## frmA, S-(hydroxymethyl)glutathione dehydrogenase in Pseudomonas putida [Q88MF5]

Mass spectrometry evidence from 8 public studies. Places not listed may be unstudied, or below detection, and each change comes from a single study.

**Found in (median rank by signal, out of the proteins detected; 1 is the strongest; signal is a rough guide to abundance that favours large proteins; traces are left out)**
- cultured cells [no. 630 of 2100 (8 studies, middle half 460 to 800)]

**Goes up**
- Pseudomonas putida KT2440 strain HGL0496 cultured in M9 glucose medium; isoprenol vs no isoprenol: 4.9x (n=3)
- Pseudomonas putida KT2440 strain HGL0500 cultured in M9 glucose medium; isoprenol vs no isoprenol: 4.7x (n=3)
- Pseudomonas putida KT2440 CRISPRi strains engineered for isoprenol production; CRISPRi PP_0368+PP_0751+PP_0812+PP_0815 vs control strain: 1.6x (n=3)
- Pseudomonas putida KT2440 CRISPRi strains engineered for isoprenol production; CRISPRi PP_0368+PP_0812+PP_0813+PP_0815 vs control strain: 1.7x (n=3)
- Pseudomonas putida KT2440 CRISPRi strains engineered for isoprenol production; CRISPRi PP_0813+PP_0814+PP_0815 vs control strain: 2x (n=3)
- Pseudomonas putida KT2440 CRISPRi strains engineered for isoprenol production; CRISPRi PP_0814+PP_0815+PP_1506 vs control strain: 3.4x (n=3)
- rhamnolipid-producing Pseudomonas putida JAG1 (KT2440 derivative) cells grown in M9 mineral medium; acetate vs glucose as sole carbon source: 1.7x (n=5)